**DHX37 – DEAH-box helicase 37, Chlorocebus sabaeus**

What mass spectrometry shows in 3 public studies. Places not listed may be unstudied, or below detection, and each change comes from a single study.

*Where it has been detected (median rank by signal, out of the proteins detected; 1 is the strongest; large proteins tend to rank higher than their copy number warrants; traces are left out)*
Vero E6 cells (Chlorocebus sabaeus with Severe acute respiratory syndrome coronavirus 2): no. 2300 of 5200 (2 studies, 960 to 3600)
Vero E6 cells: no. 2200 of 5100 (2 studies, 1000 to 3400)
COS-7 cells: no. 3600 of 7900 (1 study)